# Putative trans-sialidase, Group V (C4B63_13g14), Trypanosoma cruzi [A0A2V2VUH3]

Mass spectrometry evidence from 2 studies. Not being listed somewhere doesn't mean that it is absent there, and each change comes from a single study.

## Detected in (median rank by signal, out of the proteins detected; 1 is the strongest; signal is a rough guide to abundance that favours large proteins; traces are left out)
cultured cells	no. 100 of 3300 (1 study)
trypomastigotes	no. 1400 of 2300 (1 study)

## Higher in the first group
cell-derived trypomastigotes vs epimastigotes — Trypanosoma cruzi Sylvio X10 cell culture-derived trypomastigotes from infected H9-C2 cardiomyocyte cultures vs Trypanosoma cruzi Sylvio X10 epimastigotes from axenic culture — 55x (n=4)